# Gallus gallus POLR2K – Uncharacterized protein

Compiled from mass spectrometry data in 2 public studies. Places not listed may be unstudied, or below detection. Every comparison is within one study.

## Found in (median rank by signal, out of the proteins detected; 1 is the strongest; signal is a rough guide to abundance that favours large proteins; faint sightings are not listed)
chondrogenic micromass culture; rank 1300 of 5900 (1 study)

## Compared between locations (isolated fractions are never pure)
migrasomes (collagen) vs cell body [Gallus gallus embryo cells]: 1.7x lower (n=3)
migrasomes (trypsin) vs cell body [Gallus gallus embryo cells]: 2.8x lower (n=2)